## Drosophila melanogaster Dmel\CG30339 RE54230p

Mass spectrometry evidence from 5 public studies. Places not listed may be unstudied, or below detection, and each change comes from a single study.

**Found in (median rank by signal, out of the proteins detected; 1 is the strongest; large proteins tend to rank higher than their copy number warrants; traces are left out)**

- midgut  #740 of 1400 (3 studies, 680 to 820)
- larva  #1400 of 5100 (2 studies)
- prepupa  #2300 of 6900 (1 study)